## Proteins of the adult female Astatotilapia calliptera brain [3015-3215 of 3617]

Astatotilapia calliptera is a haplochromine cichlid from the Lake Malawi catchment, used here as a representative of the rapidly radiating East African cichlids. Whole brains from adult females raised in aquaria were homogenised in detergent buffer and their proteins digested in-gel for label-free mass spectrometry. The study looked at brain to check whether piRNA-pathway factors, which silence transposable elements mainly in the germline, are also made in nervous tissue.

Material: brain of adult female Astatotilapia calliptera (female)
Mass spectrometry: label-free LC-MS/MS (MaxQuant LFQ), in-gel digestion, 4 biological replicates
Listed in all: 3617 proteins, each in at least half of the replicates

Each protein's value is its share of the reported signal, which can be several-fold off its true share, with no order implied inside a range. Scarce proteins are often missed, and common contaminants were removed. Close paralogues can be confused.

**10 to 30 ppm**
adhesion regulating molecule 1 (adrm1); baculoviral IAP repeat containing (birc6); CCZ1 homolog, vacuolar protein (ccz1); calsyntenin 3 (clstn3); cleavage stimulation factor su (cstf1); cleavage stimulation factor sub (cstf3); cytochrome P450 20A1 (cyp20a1); DNA damage inducible 1 homolog 2 (ddi2); DExH-box helicase 9 (dhx9); eukaryotic translation initiati (eif3eb); GTP-binding protein REM 2-like (ENSACLP00000022196.1); ENSACLP00000022290.1; glutathione hydrolase 5 proenzyme-like (ENSACLP00000024996.1); ENSACLP00000035272.1; ENSACLP00000035431.1; gamma-aminobutyric acid rec (gabra6b); hydroxypyruvate isomerase (putat (hyi).
inosine triphosphatase (itpa); LLGL scribble cell polarity com (llgl2); nucleophosmin 1a (npm1a); neurotrophic receptor tyrosin (ntrk3b); nucleoporin 62 (NUP62); oxysterol binding protein li (OSBPL1A); oxysterol-binding protein-re (osbpl2b); protein disulfide-isomerase A (pdia8); phospholipase C gamma 1 (plcg1); phospholipid phosphatase-rel (plppr4a); pleiotrophin-like (ptn); RAB31, member RAS oncogene fam (RAB31); ras-related protein Rab-33A-li (rab33a); regulating synaptic membrane e (rims3); Rho associated coiled-coil con (rock1); poly(U)-specific endo (si:dkey-222f8.3); solute carrier family 25 me (slc25a14).
solute carrier family 4 member (slc4a11); translocated promoter region b, (tprb); ubiquitin family domain containi (ubfd1); vacuolar protein sorting 36 ho (vps36); putative methyltransferas (zgc:162396).

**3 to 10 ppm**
adenosine deaminase (ada); adenosine deaminase like (adal); adenylate cyclase 9 (ADCY9); adhesion G protein-coupled re (adgrl1a); alkylglycerone phosphate synth (agps); aldehyde dehydrogenase family (aldh3b1); anoctamin 1 (ano1); amyloid beta precursor protein b (APBA1); Rho GTPase activating prot (arhgap35a); Rho guanine nucleotide ex (arhgef10la); ADP ribosylation factor like G (arl15a); arylsulfatase A (arsa); ATP synthase inhibitory fac (atp5if1a).
barrier to autointegration fac (banf1); BLOC-1 related complex subunit (borcs5); BMP/retinoic acid inducible ne (brinp1); chromosome 12 C5orf51 homol (C5orf51); calumenin-B (calub); macrophage-capping protein-like (capgb); cell division cycle and apopto (ccar1); choline O-acetyltransferase-lik (CHAT); cytoplasmic linker associate (clasp1a); CCHC-type zinc finger, nucleic (cnbpa); canopy FGF signaling regulator (cnpy3); COMM domain containing 6 (commd6); COMM domain containing 7 (commd7).
cleavage and polyadenylation (cpsf3); cleavage stimulation factor, 3 (cstf2); cytochrome b5-like (cyb5b); DAB adaptor protein 1 (DAB1); N(G),N(G)-dimethylarginine dim (ddah2); dehydrogenase/reductase 7B (dhrs7b); DEAH (Asp-Glu-Ala-His) box poly (dhx38); diaphanous related formin 1 (DIAPH1); diaphanous related formin 2 (diaph2); DM1 locus, WD repeat containing (DMWD); dedicator of cytokinesis 4b (dock4b); eukaryotic translation init (eif4g1a); enolase superfamily member 1 (enosf1).
sodium channel, voltage gated, type VIII, alpha s (ENSACLP00000001999.1); ENSACLP00000010561.1; A-kinase anchoring protein 7 (ENSACLP00000011259.1); uncharacterized LOC113016745 (ENSACLP00000016037.1); ENSACLP00000019851.1; ENSACLP00000020378.1; target of Myb protein 1-like (ENSACLP00000022000.1); ENSACLP00000022838.1; ENSACLP00000023033.1; ENSACLP00000027769.1; hemicentin-1-like (ENSACLP00000027922.1); ENSACLP00000030544.1; ENSACLP00000037494.1.
ENSACLP00000037526.1; high mobility group nucleosomal binding domain 3 (ENSACLP00000037671.1); uncharacterized LOC113013122 (ENSACLP00000037820.1); calsequestrin-2-like (ENSACLP00000039797.1); EPH receptor A4 (epha4l); ELKS/Rab6-interacting/CAST fami (ERC1); exocyst complex component 5 (exoc5); family with sequence similarit (fam210b); protein FAM49B-like (fam49ba); ferredoxin reductase (fdxr); flotillin-2a (flot2a); FMRP translational regulator 1 (fmr1); GDNF family receptor alpha 4 (gfra4a).
glucocorticoid induced 1a (glcci1a); golgin A3 (golga3); glutamate receptor, ionotropi (grid2); vigilin-like (hdlbpb); heterogeneous nuclear ribonu (HNRNPLL); isopentenyl-diphosphate delta isom (idi1); inverted formin, FH2 and WH2 do (INF2); inositol polyphosphate-5-pho (inpp5b); insulin receptor-like (insrb); potassium channel tetramer (kctd12.1); potassium channel tetrameri (kctd16b); kinesin family member 1B (kif1b); laminin subunit beta-1-like (lamb1b).
late endosomal/lysosomal ada (lamtor3); LIM and calponin homology do (limch1a); lin-7 homolog B (C. elegans) (lin7b); leucine-rich repeat and immuno (lingo1b); protein LSM14 homolog A-like (lsm14aa); MAP7 domain containing 1b (map7d1b); matrin 3-like 1.1 (matr3l1.1); metallo-beta-lactamase domain co (mblac1); minichromosome maintenance com (mcm3); minichromosome maintenance com (mcm4); MTOR associated protein, eak-7 ho (meak7); mitochondrial calcium uptake (micu1); MTOR associated protein, LST8 h (mlst8).
MON2 homolog, regulator of endo (mon2); membrane palmitoylated protein 3 (mpp3a); MAGUK p55 subfamily member 3-l (mpp3b); misato mitochondrial distributio (msto1); myosin X, like 1 (myo10l1); nuclear cap binding protein subun (NCBP1); nuclear cap binding protein s (ncbp2); NADH:ubiquinone oxidoreducta (ndufaf6); N-terminal EF-hand calcium bi (necab1); cytosolic purine 5-nucleotid (nt5c2a); nudix hydrolase 12 (nudt12); nucleoporin 37 (nup37); O-GlcNAcase (oga).
otoferlin a (otofa); palm2 and akap2 fusion (palm2akap2); poly(ADP-ribose) glycohydrolas (parga); pirin (pir); plasminogen receptor with a C- (plgrkt); protein phosphatase 2 regul (PPP2R5C); protein kinase AMP-activated c (prkaa1); ras-related protein rab7 (rab7a); RAD21 cohesin complex compon (rad21a); regulator of microtubule dyna (rmdn3); Ras related GTP binding C (RRAGC); RUN and FYVE domain containing (rufy2); protein S100-P-like (s100a10b).
serpin family E member 2 (serpine2); protein Z-depende (si:ch1073-416d2.3); sodium- and chlorid (si:ch211-117c9.5); si:ch211-165e15.1; phosphatidylinosit (si:ch211-200p22.4); KIAA1107 ortholog (si:ch73-389b16.2); 2-oxoglutarate-depend (si:dkey-10o6.2); solute carrier fam (si:dkey-178e17.1); si:dkey-74k8.3 (si:dkey-74k8.3); si:dkeyp-104h9.5 (si:dkeyp-104h9.5); neutral amino acid transporter (slc1a4); calcium-binding mitochondrial (slc25a25b); asc-type amino acid transpor (slc7a10a).
sarcolemma associated protein (slmapa); SAFB like transcription modulato (sltm); SNAP associated protein (snapin); small nuclear ribonucleoprote (snrpa); small nuclear ribonucleoprotein p (snrpb2); sperm associated antigen 7 (spag7); serine/arginine-rich splicing (srsf10b); syntaxin 8 (stx8); synergin gamma (synrg); TAO kinase 1 (taok1b); TBC1 domain family member 8B (tbc1d8b); transforming growth factor beta i (tgfbi); transmembrane protein 106B (TMEM106B).
TNF alpha induced protein 8 (tnfaip8l3); troponin T type 3a (skeletal, fa (tnnt3a); transportin-2-like (tnpo2); mitochondrial import receptor (tomm40l); translocase of outer mitochond (tomm5); tripartite motif containing (trim36); TSC22 domain family member 1 (tsc22d1); alpha tocopherol transfer protei (ttpal); ubiquitin like 5 (UBL5); UDP glycosyltransferase 8 (ugt8); unc-45 myosin chaperone A (unc45a); vacuole membrane protein 1 (vmp1); vacuolar protein sorting 13 h (vps13c).
vacuolar protein sorting 4 homolo (vps4a); exportin 7 (xpo7); X-ray repair cross complementi (xrcc6); putative methyltransferas (zgc:162780); OX-2 membrane glycoprote (zgc:172122); calpain-1 catalytic subunit (zgc:55262).